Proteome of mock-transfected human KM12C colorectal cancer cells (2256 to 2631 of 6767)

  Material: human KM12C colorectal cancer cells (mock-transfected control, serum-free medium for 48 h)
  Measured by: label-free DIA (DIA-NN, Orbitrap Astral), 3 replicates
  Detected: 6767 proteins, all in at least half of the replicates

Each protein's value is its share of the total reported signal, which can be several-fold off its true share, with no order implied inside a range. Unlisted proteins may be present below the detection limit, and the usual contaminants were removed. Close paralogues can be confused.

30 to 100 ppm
gene name	protein id	name
AARS2	Q5JTZ9	Alanine--tRNA ligase, mitochondrial
AASDHPPT	Q9NRN7	L-aminoadipate-semialdehyde dehydrogenase-phosphopantetheinyl transferase
ABCB7	O75027	Iron-sulfur clusters transporter ABCB7, mitochondrial
ABHD14B	Q96IU4	Putative protein-lysine deacylase ABHD14B
ACP2	P11117	Lysosomal acid phosphatase
ACYP2	P14621	Acylphosphatase-2
ADI1	Q9BV57	Acireductone dioxygenase
AGFG1	P52594	Arf-GAP domain and FG repeat-containing protein 1
AKR1C3	P42330	Aldo-keto reductase family 1 member C3
AKT2	P31751	RAC-beta serine/threonine-protein kinase
ALDH16A1	Q8IZ83	Aldehyde dehydrogenase family 16 member A1
ALDH1L1	O75891	Cytosolic 10-formyltetrahydrofolate dehydrogenase
ALG1	Q9BT22	Chitobiosyldiphosphodolichol beta-mannosyltransferase
ANK3	Q12955	Ankyrin-3
ANP32E	Q9BTT0	Acidic leucine-rich nuclear phosphoprotein 32 family member E
APAF1	O14727	Apoptotic protease-activating factor 1
APOOL	Q6UXV4	MICOS complex subunit MIC27
AQR	O60306	RNA helicase aquarius
ARAF	P10398	Serine/threonine-protein kinase A-Raf
ARHGEF16	Q5VV41	Rho guanine nucleotide exchange factor 16
ARIH1	Q9Y4X5	E3 ubiquitin-protein ligase ARIH1
ARMC6	Q6NXE6	Armadillo repeat-containing protein 6
ARPIN	Q7Z6K5	Arpin
ASAP2	O43150	Arf-GAP with SH3 domain, ANK repeat and PH domain-containing protein 2
ASCC3	Q8N3C0	Activating signal cointegrator 1 complex subunit 3
ASH2L	Q9UBL3	Set1/Ash2 histone methyltransferase complex subunit ASH2
ATE1	O95260	Arginyl-tRNA--protein transferase 1
ATG12	O94817	Ubiquitin-like protein ATG12
ATP1A3	P13637	Sodium/potassium-transporting ATPase subunit alpha-3
ATP7A	Q04656	Copper-transporting ATPase 1
ATPAF1	Q5TC12	ATP synthase mitochondrial F1 complex assembly factor 1
BAG1	Q99933	BAG family molecular chaperone regulator 1
BAIAP2	Q9UQB8	BAR/IMD domain-containing adapter protein 2
BCL2L1	Q07817	Bcl-2-like protein 1
BIN1	O00499	Myc box-dependent-interacting protein 1
BRAT1	Q6PJG6	Integrator complex assembly factor BRAT1
BRCC3	P46736	Lys-63-specific deubiquitinase BRCC36
BRD4	O60885	Bromodomain-containing protein 4
C11orf54	Q9H0W9	Ester hydrolase C11orf54
C1orf122	Q6ZSJ8	Uncharacterized protein C1orf122
CA13	Q8N1Q1	Carbonic anhydrase 13
CASP3	P42574	Caspase-3
CC2D1B	Q5T0F9	Coiled-coil and C2 domain-containing protein 1B
CCDC25	Q86WR0	Coiled-coil domain-containing protein 25
CCNA2	P20248	Cyclin-A2
CD46	P15529	Membrane cofactor protein
CDC42BPB	Q9Y5S2	Serine/threonine-protein kinase MRCK beta
CDH17	Q12864	Cadherin-17
CDK4	P11802	Cyclin-dependent kinase 4
CDK5	Q00535	Cyclin-dependent kinase 5
CDK9	P50750	Cyclin-dependent kinase 9
CFAP298	P57076	Cilia- and flagella-associated protein 298
CHCHD6	Q9BRQ6	MICOS complex subunit MIC25
CHID1	Q9BWS9	Chitinase domain-containing protein 1
CHMP4A	Q9BY43	Charged multivesicular body protein 4a
CIT	O14578	Citron Rho-interacting kinase
CLIP1	P30622	CAP-Gly domain-containing linker protein 1
CLPP	Q16740	ATP-dependent Clp protease proteolytic subunit, mitochondrial
CLPTM1	O96005	Putative lipid scramblase CLPTM1
CLPX	O76031	ATP-dependent clpX-like chaperone, mitochondrial
CMTR1	Q8N1G2	Cap-specific mRNA (nucleoside-2'-O-)-methyltransferase 1
COA7	Q96BR5	Cytochrome c oxidase assembly factor 7
COG8	Q96MW5	Conserved oligomeric Golgi complex subunit 8
CPD	O75976	Carboxypeptidase D
CPSF1	Q10570	Cleavage and polyadenylation specificity factor subunit 1
CPSF3	Q9UKF6	Cleavage and polyadenylation specificity factor subunit 3
CROCC	Q5TZA2	Rootletin
CRYL1	Q9Y2S2	Lambda-crystallin homolog
CSNK1G1	Q9HCP0	Casein kinase I isoform gamma-1
CSNK2A2	P19784	Casein kinase II subunit alpha'
CSTF3	Q12996	Cleavage stimulation factor subunit 3
CUL4A	Q13619	Cullin-4A
CWF19L1	Q69YN2	CWF19-like protein 1
CYB5R2	Q6BCY4	NADH-cytochrome b5 reductase 2
DAG1	Q14118	Dystroglycan 1
DBN1	Q16643	Drebrin
DBR1	Q9UK59	Lariat debranching enzyme
DCP1A	Q9NPI6	mRNA-decapping enzyme 1A
DCTN2	Q13561	Dynactin subunit 2
DCTN4	Q9UJW0	Dynactin subunit 4
DDT	P30046	D-dopachrome decarboxylase
DDX24	Q9GZR7	ATP-dependent RNA helicase DDX24
DDX27	Q96GQ7	Probable ATP-dependent RNA helicase DDX27
DDX41	Q9UJV9	Probable ATP-dependent RNA helicase DDX41
DDX50	Q9BQ39	ATP-dependent RNA helicase DDX50
DDX52	Q9Y2R4	Probable ATP-dependent RNA helicase DDX52
DDX56	Q9NY93	Probable ATP-dependent RNA helicase DDX56
DFFB	O76075	DNA fragmentation factor subunit beta
DIDO1	Q9BTC0	Death-inducer obliterator 1
DLG3	Q92796	Disks large homolog 3
DNAJB6	O75190	DnaJ homolog subfamily B member 6
DNAJC10	Q8IXB1	DnaJ homolog subfamily C member 10
DNAJC16	Q9Y2G8	DnaJ homolog subfamily C member 16
DNAJC17	Q9NVM6	DnaJ homolog subfamily C member 17
DNHD1	Q96M86	Dynein heavy chain domain-containing protein 1
DPP9	Q86TI2	Dipeptidyl peptidase 9
DR1	Q01658	Protein Dr1
ECPAS	Q5VYK3	Proteasome adapter and scaffold protein ECM29
EGLN1	Q9GZT9	Egl nine homolog 1
EIF2B3	Q9NR50	Translation initiation factor eIF2B subunit gamma
EIF2B5	Q13144	Translation initiation factor eIF2B subunit epsilon
EIF2D	P41214	Eukaryotic translation initiation factor 2D
EIPR1	Q53HC9	EARP and GARP complex-interacting protein 1
ELOB	Q15370	Elongin-B
EMC8	O43402	ER membrane protein complex subunit 8
EMG1	Q92979	Ribosomal RNA small subunit methyltransferase NEP1
ENY2	Q9NPA8	Transcription and mRNA export factor ENY2
EPB41	P11171	Protein 4.1
ERI3	O43414	ERI1 exoribonuclease 3
ESD	P10768	S-formylglutathione hydrolase
EXOC3	O60645	Exocyst complex component 3
EXOSC5	Q9NQT4	Exosome complex component RRP46
FABP6	P51161	Gastrotropin
FBXO22	Q8NEZ5	F-box only protein 22
FERMT1	Q9BQL6	Fermitin family homolog 1
FIBP	O43427	Acidic fibroblast growth factor intracellular-binding protein
FMC1	Q96HJ9	Protein FMC1 homolog
FUNDC2	Q9BWH2	FUN14 domain-containing protein 2
GEMIN5	Q8TEQ6	Gem-associated protein 5
GGA2	Q9UJY4	ADP-ribosylation factor-binding protein GGA2
GIT1	Q9Y2X7	ARF GTPase-activating protein GIT1
GNAI1	P63096	Guanine nucleotide-binding protein G(i) subunit alpha-1
GOLPH3L	Q9H4A5	Golgi phosphoprotein 3-like
GPT2	Q8TD30	Alanine aminotransferase 2
GRK2	P25098	Beta-adrenergic receptor kinase 1
GRK6	P43250	G protein-coupled receptor kinase 6
GSDMD	P57764	Gasdermin-D
GTF3C3	Q9Y5Q9	General transcription factor 3C polypeptide 3
GUK1	Q16774	Guanylate kinase
HAGH	Q16775	Hydroxyacylglutathione hydrolase, mitochondrial
HDAC2	Q92769	Histone deacetylase 2
HDGFL2	Q7Z4V5	Hepatoma-derived growth factor-related protein 2
HDHD3	Q9BSH5	Haloacid dehalogenase-like hydrolase domain-containing protein 3
HEATR3	Q7Z4Q2	HEAT repeat-containing protein 3
HGF	P14210	Hepatocyte growth factor
HOOK1	Q9UJC3	Protein Hook homolog 1
HSD17B11	Q8NBQ5	Estradiol 17-beta-dehydrogenase 11
HSF1	Q00613	Heat shock factor protein 1
IGF1R	P08069	Insulin-like growth factor 1 receptor
ILVBL	A1L0T0	2-hydroxyacyl-CoA lyase 2
ITM2C	Q9NQX7	Integral membrane protein 2C
JMJD6	Q6NYC1	Bifunctional arginine demethylase and lysyl-hydroxylase JMJD6
KDM1A	O60341	Lysine-specific histone demethylase 1A
KHDRBS3	O75525	KH domain-containing, RNA-binding, signal transduction-associated protein 3
KIAA2013	Q8IYS2	Uncharacterized protein KIAA2013
KIF13B	Q9NQT8	Kinesin-like protein KIF13B
KLHDC4	Q8TBB5	Kelch domain-containing protein 4
LACTB2	Q53H82	Endoribonuclease LACTB2
LAMB1	P07942	Laminin subunit beta-1
LARP4B	Q92615	La-related protein 4B
LDLR	P01130	Low-density lipoprotein receptor
LIMS1	P48059	LIM and senescent cell antigen-like-containing domain protein 1
LNPK	Q9C0E8	Endoplasmic reticulum junction formation protein lunapark
LPCAT3	Q6P1A2	Lysophospholipid acyltransferase 5
LRBA	P50851	Lipopolysaccharide-responsive and beige-like anchor protein
LRSAM1	Q6UWE0	E3 ubiquitin-protein ligase LRSAM1
LSM14B	Q9BX40	Protein LSM14 homolog B
LSM6	P62312	U6 snRNA-associated Sm-like protein LSm6
LUC7L	Q9NQ29	Putative RNA-binding protein Luc7-like 1
LXN	Q9BS40	Latexin
LY75	O60449	Lymphocyte antigen 75
LYPLA2	O95372	Acyl-protein thioesterase 2
MACROH2A1	O75367	Core histone macro-H2A.1
MAD2L1	Q13257	Mitotic spindle assembly checkpoint protein MAD2A
MAIP1	Q8WWC4	m-AAA protease-interacting protein 1, mitochondrial
MAN2A1	Q16706	Alpha-mannosidase 2
MAOA	P21397	Amine oxidase [flavin-containing] A
MAP2K1	Q02750	Dual specificity mitogen-activated protein kinase kinase 1
MAP2K6	P52564	Dual specificity mitogen-activated protein kinase kinase 6
MB21D2	Q8IYB1	Nucleotidyltransferase MB21D2
MCMBP	Q9BTE3	Mini-chromosome maintenance complex-binding protein
MEMO1	Q9Y316	Protein MEMO1
METTL13	Q8N6R0	eEF1A lysine and N-terminal methyltransferase
MFF	Q9GZY8	Mitochondrial fission factor
MGAT2	Q10469	Alpha-1,6-mannosyl-glycoprotein 2-beta-N-acetylglucosaminyltransferase
MGME1	Q9BQP7	Mitochondrial genome maintenance exonuclease 1
MIX23	Q4VC31	Protein MIX23
MMAB	Q96EY8	Corrinoid adenosyltransferase MMAB
MORF4L2	Q15014	Mortality factor 4-like protein 2
MPZL1	O95297	Myelin protein zero-like protein 1
MRI1	Q9BV20	Methylthioribose-1-phosphate isomerase
MRPL20	Q9BYC9	Large ribosomal subunit protein bL20m
MRPL28	Q13084	Large ribosomal subunit protein bL28m
MRPL38	Q96DV4	Large ribosomal subunit protein mL38
MTCH1	Q9NZJ7	Mitochondrial carrier homolog 1
MTIF2	P46199	Translation initiation factor IF-2, mitochondrial
MTO1	Q9Y2Z2	5-taurinomethyluridine-[tRNA] synthase subunit MTO1, mitochondrial
MTPAP	Q9NVV4	Poly(A) RNA polymerase, mitochondrial
MTR	Q99707	Methionine synthase
MTRF1L	Q9UGC7	Peptide chain release factor 1-like, mitochondrial
MYO6	Q9UM54	Unconventional myosin-VI
NAA20	P61599	N-alpha-acetyltransferase 20
NACC1	Q96RE7	Nucleus accumbens-associated protein 1
NBEAL2	Q6ZNJ1	Neurobeachin-like protein 2
NCOR1	O75376	Nuclear receptor corepressor 1
NDUFA5	Q16718	NADH dehydrogenase [ubiquinone] 1 alpha subcomplex subunit 5
NDUFAF1	Q9Y375	Complex I intermediate-associated protein 30, mitochondrial
NDUFB6	O95139	NADH dehydrogenase [ubiquinone] 1 beta subcomplex subunit 6
NEMF	O60524	Ribosome quality control complex subunit NEMF
NKRF	O15226	NF-kappa-B-repressing factor
NMNAT1	Q9HAN9	Nicotinamide/nicotinic acid mononucleotide adenylyltransferase 1
NOP53	Q9NZM5	Ribosome biogenesis protein NOP53
NPM3	O75607	Nucleoplasmin-3
NRDC	O43847	Nardilysin
NSA2	O95478	Ribosome biogenesis protein NSA2 homolog
NSUN4	Q96CB9	5-cytosine rRNA methyltransferase NSUN4
NT5C2	P49902	Cytosolic purine 5'-nucleotidase
NT5DC1	Q5TFE4	5'-nucleotidase domain-containing protein 1
NT5E	P21589	5'-nucleotidase
NUDCD2	Q8WVJ2	NudC domain-containing protein 2
NUDT2	P50583	Bis(5'-nucleosyl)-tetraphosphatase [asymmetrical]
NUMB	P49757	Protein numb homolog
NUP107	P57740	Nuclear pore complex protein Nup107
NUP160	Q12769	Nuclear pore complex protein Nup160
NUP43	Q8NFH3	Nucleoporin Nup43
NUP54	Q7Z3B4	Nucleoporin p54
OAS1	P00973	2'-5'-oligoadenylate synthase 1
OGA	O60502	Protein O-GlcNAcase
OSBPL10	Q9BXB5	Oxysterol-binding protein-related protein 10
OSBPL1A	Q9BXW6	Oxysterol-binding protein-related protein 1
OSBPL2	Q9H1P3	Oxysterol-binding protein-related protein 2
OSBPL3	Q9H4L5	Oxysterol-binding protein-related protein 3
OSGEP	Q9NPF4	tRNA N6-adenosine threonylcarbamoyltransferase
OXSM	Q9NWU1	3-oxoacyl-[acyl-carrier-protein] synthase, mitochondrial
OXSR1	O95747	Serine/threonine-protein kinase OSR1
PACSIN3	Q9UKS6	Protein kinase C and casein kinase substrate in neurons protein 3
PAFAH1B2	P68402	Platelet-activating factor acetylhydrolase IB subunit alpha2
PARP4	Q9UKK3	Protein mono-ADP-ribosyltransferase PARP4
PARVB	Q9HBI1	Beta-parvin
PCID2	Q5JVF3	PCI domain-containing protein 2
PDLIM1	O00151	PDZ and LIM domain protein 1
PDPR	Q8NCN5	Pyruvate dehydrogenase phosphatase regulatory subunit, mitochondrial
PELO	Q9BRX2	Protein pelota homolog
PEPD	P12955	Xaa-Pro dipeptidase
PIGT	Q969N2	GPI-anchor transamidase component PIGT
PIGU	Q9H490	GPI-anchor transamidase component PIGU
PIP4K2C	Q8TBX8	Phosphatidylinositol 5-phosphate 4-kinase type-2 gamma
PLAA	Q9Y263	Phospholipase A-2-activating protein
PLEKHA1	Q9HB21	Pleckstrin homology domain-containing family A member 1
PLEKHA6	Q9Y2H5	Pleckstrin homology domain-containing family A member 6
PLRG1	O43660	Pleiotropic regulator 1
POGLUT1	Q8NBL1	Protein O-glucosyltransferase 1
POLD1	P28340	DNA polymerase delta catalytic subunit
POLD3	Q15054	DNA polymerase delta subunit 3
POLDIP3	Q9BY77	Polymerase delta-interacting protein 3
POLR1A	O95602	DNA-directed RNA polymerase I subunit RPA1
POLR1E	Q9GZS1	DNA-directed RNA polymerase I subunit RPA49
POLR2A	P24928	DNA-directed RNA polymerase II subunit RPB1
POLR2M	P0CAP2	DNA-directed RNA polymerase II subunit GRINL1A
PPIF	P30405	Peptidyl-prolyl cis-trans isomerase F, mitochondrial
PPIG	Q13427	Peptidyl-prolyl cis-trans isomerase G
PPM1A	P35813	Protein phosphatase 1A
PPP1R12A	O14974	Protein phosphatase 1 regulatory subunit 12A
PPP1R8	Q12972	Nuclear inhibitor of protein phosphatase 1
PPP4C	P60510	Serine/threonine-protein phosphatase 4 catalytic subunit
PPP4R3A	Q6IN85	Serine/threonine-protein phosphatase 4 regulatory subunit 3A
PPP6R3	Q5H9R7	Serine/threonine-protein phosphatase 6 regulatory subunit 3
PRDM10	Q9NQV6	PR domain zinc finger protein 10
PRDM16	Q9HAZ2	Histone-lysine N-methyltransferase PRDM16
PRKAB1	Q9Y478	5'-AMP-activated protein kinase subunit beta-1
PRKACA	P17612	cAMP-dependent protein kinase catalytic subunit alpha
PRPS2	P11908	Ribose-phosphate pyrophosphokinase 2
PSMB8	P28062	Proteasome subunit beta type-8
PTER	Q96BW5	N-acetyltaurine hydrolase
PTGFRN	Q9P2B2	Prostaglandin F2 receptor negative regulator
PURB	Q96QR8	Transcriptional regulator protein Pur-beta
PWP1	Q13610	Periodic tryptophan protein 1 homolog
PYCR3	Q53H96	Pyrroline-5-carboxylate reductase 3
RAB13	P51153	Ras-related protein Rab-13
RABGGTA	Q92696	Geranylgeranyl transferase type-2 subunit alpha
RAD23A	P54725	UV excision repair protein RAD23 homolog A
RAD50	Q92878	DNA repair protein RAD50
RBM22	Q9NW64	Pre-mRNA-splicing factor RBM22
RBM28	Q9NW13	RNA-binding protein 28
RBM42	Q9BTD8	RNA-binding protein 42
RCC1L	Q96I51	RCC1-like G exchanging factor-like protein
REL	Q04864	Proto-oncogene c-Rel
RFC3	P40938	Replication factor C subunit 3
RMDN3	Q96TC7	Regulator of microtubule dynamics protein 3
ROCK2	O75116	Rho-associated protein kinase 2
RPA3	P35244	Replication protein A 14 kDa subunit
RPF2	Q9H7B2	Ribosome production factor 2 homolog
RPS19BP1	Q86WX3	Active regulator of SIRT1
RTCA	O00442	RNA 3'-terminal phosphate cyclase
RUFY1	Q96T51	RUN and FYVE domain-containing protein 1
SAP30	O75446	Histone deacetylase complex subunit SAP30
SAP30BP	Q9UHR5	SAP30-binding protein
SBNO1	A3KN83	Protein strawberry notch homolog 1
SCAMP3	O14828	Secretory carrier-associated membrane protein 3
SCCPDH	Q8NBX0	Saccharopine dehydrogenase-like oxidoreductase
SCYL2	Q6P3W7	SCY1-like protein 2
SDAD1	Q9NVU7	Protein SDA1 homolog
SEC24A	O95486	Protein transport protein Sec24A
SEC24D	O94855	Protein transport protein Sec24D
SEC62	Q99442	Translocation protein SEC62
SEMA4C	Q9C0C4	Semaphorin-4C
SEPHS1	P49903	Selenide, water dikinase 1
SEPHS2	Q99611	Selenide, water dikinase 2
SEPTIN8	Q92599	Septin-8
SFT2D2	O95562	Vesicle transport protein SFT2B
SH3KBP1	Q96B97	SH3 domain-containing kinase-binding protein 1
SIN3A	Q96ST3	Paired amphipathic helix protein Sin3a
SKIC2	Q15477	Superkiller complex protein 2
SLC17A5	Q9NRA2	Sialin
SLC25A15	Q9Y619	Mitochondrial ornithine transporter 1
SLC25A20	O43772	Mitochondrial carnitine/acylcarnitine carrier protein
SLC30A1	Q9Y6M5	Proton-coupled zinc antiporter SLC30A1
SLC30A9	Q6PML9	Proton-coupled zinc antiporter SLC30A9, mitochondrial
SLC4A2	P04920	Anion exchange protein 2
SMARCC2	Q8TAQ2	SWI/SNF complex subunit SMARCC2
SMARCD2	Q92925	SWI/SNF-related matrix-associated actin-dependent regulator of chromatin subfamily D member 2
SMG6	Q86US8	Telomerase-binding protein EST1A
SMPD4	Q9NXE4	Sphingomyelin phosphodiesterase 4
SMTN	P53814	Smoothelin
SPCS3	P61009	Signal peptidase complex subunit 3
SRP19	P09132	Signal recognition particle 19 kDa protein
SSRP1	Q08945	FACT complex subunit SSRP1
STK10	O94804	Serine/threonine-protein kinase 10
STK26	Q9P289	Serine/threonine-protein kinase 26
STX4	Q12846	Syntaxin-4
SUDS3	Q9H7L9	Sin3 histone deacetylase corepressor complex component SDS3
SUGP1	Q8IWZ8	SURP and G-patch domain-containing protein 1
SUGP2	Q8IX01	SURP and G-patch domain-containing protein 2
SULF2	Q8IWU5	Extracellular sulfatase Sulf-2
SUPT16H	Q9Y5B9	FACT complex subunit SPT16
SWAP70	Q9UH65	Switch-associated protein 70
SYF2	O95926	Pre-mRNA-splicing factor SYF2
TACC2	O95359	Transforming acidic coiled-coil-containing protein 2
TAPBP	O15533	Tapasin
TBC1D24	Q9ULP9	TBC1 domain family member 24
TBCC	Q15814	Tubulin-specific chaperone C
TCEAL4	Q96EI5	Transcription elongation factor A protein-like 4
TEX10	Q9NXF1	Testis-expressed protein 10
TFB2M	Q9H5Q4	Dimethyladenosine transferase 2, mitochondrial
THBS2	P35442	Thrombospondin-2
THNSL1	Q8IYQ7	Threonine synthase-like 1
THOC2	Q8NI27	THO complex subunit 2
THOC3	Q96J01	THO complex subunit 3
TJP1	Q07157	Tight junction protein 1
TK1	P04183	Thymidine kinase, cytosolic
TLE1	Q04724	Transducin-like enhancer protein 1
TMEM126A	Q9H061	Transmembrane protein 126A
TMEM165	Q9HC07	Putative divalent cation/proton antiporter TMEM165
TMEM238	C9JI98	Transmembrane protein 238
TMEM30B	Q3MIR4	Cell cycle control protein 50B
TOMM22	Q9NS69	Mitochondrial import receptor subunit TOM22 homolog
TP53BP2	Q13625	Apoptosis-stimulating of p53 protein 2
TP53RK	Q96S44	EKC/KEOPS complex subunit TP53RK
TPX2	Q9ULW0	Targeting protein for Xklp2
TRNT1	Q96Q11	CCA tRNA nucleotidyltransferase 1, mitochondrial
TRUB1	Q8WWH5	Pseudouridylate synthase TRUB1
TTC4	O95801	Tetratricopeptide repeat protein 4
TXLNG	Q9NUQ3	Gamma-taxilin
UACA	Q9BZF9	Uveal autoantigen with coiled-coil domains and ankyrin repeats
UBA3	Q8TBC4	NEDD8-activating enzyme E1 catalytic subunit
UBA5	Q9GZZ9	Ubiquitin-like modifier-activating enzyme 5
UBE2H	P62256	Ubiquitin-conjugating enzyme E2 H
UBE2O	Q9C0C9	(E3-independent) E2 ubiquitin-conjugating enzyme
UBE2T	Q9NPD8	Ubiquitin-conjugating enzyme E2 T
UBL4A	P11441	Ubiquitin-like protein 4A
UFC1	Q9Y3C8	Ubiquitin-fold modifier-conjugating enzyme 1
UNC119B	A6NIH7	Protein unc-119 homolog B
UTP14A	Q9BVJ6	U3 small nucleolar RNA-associated protein 14 homolog A
VKORC1L1	Q8N0U8	Vitamin K epoxide reductase complex subunit 1-like protein 1
VPS25	Q9BRG1	Vacuolar protein-sorting-associated protein 25
VPS33B	Q9H267	Vacuolar protein sorting-associated protein 33B
WDR43	Q15061	WD repeat-containing protein 43
WDR55	Q9H6Y2	WD repeat-containing protein 55
WNK1	Q9H4A3	Serine/threonine-protein kinase WNK1
WWC3	Q9ULE0	Protein WWC3
YJU2	Q9BW85	Splicing factor YJU2
YME1L1	Q96TA2	ATP-dependent zinc metalloprotease YME1L1
YY1	P25490	Transcriptional repressor protein YY1
ZC3H11A	O75152	Zinc finger CCCH domain-containing protein 11A
ZNF112	Q9UJU3	Zinc finger protein 112
ZNF598	Q86UK7	E3 ubiquitin-protein ligase ZNF598